# Danio rerio ptmaa Prothymosin alpha-A [Q6NV32]

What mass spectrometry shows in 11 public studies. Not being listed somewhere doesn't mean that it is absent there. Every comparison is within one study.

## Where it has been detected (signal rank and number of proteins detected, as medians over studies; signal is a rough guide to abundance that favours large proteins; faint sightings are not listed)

  endothelial cells: no. 170 of 2000 (1 study)
  telencephalon: no. 81 of 420 (2 studies, 22 to 140)
  tectum and habenula: no. 200 of 720 (1 study)
  larva: no. 290 of 960 (1 study)
  medulla oblongata: no. 260 of 580 (1 study)
  atrium: no. 890 of 5300 (1 study)
  brain: no. 380 of 800 (1 study)
  PAC2 cells: no. 1100 of 6400 (1 study)
  eye: no. 750 of 2700 (1 study)
  ventricle: no. 1100 of 5000 (1 study)
  heart atrium: no. 450 of 830 (1 study)
  liver: no. 1300 of 5200 (1 study)
  embryo: no. 2000 of 7700 (1 study)